## Oryza sativa Os03g0679700 Os03g0679700 protein

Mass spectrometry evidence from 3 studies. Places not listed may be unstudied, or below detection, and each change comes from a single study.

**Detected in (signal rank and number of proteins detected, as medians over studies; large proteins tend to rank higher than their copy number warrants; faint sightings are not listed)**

  leaf — no. 3500 of 8900 (2 studies, 1900 to 5200)
  seed — no. 2900 of 6000 (1 study)

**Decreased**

  leaves of two-week-old hydroponically grown rice plants | 150 mM NaCl (12 h) vs untreated | 2.3-fold (n=3)

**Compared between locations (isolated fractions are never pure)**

  Oryza sativa | seed vs leaf | 3.6-fold higher (n=3)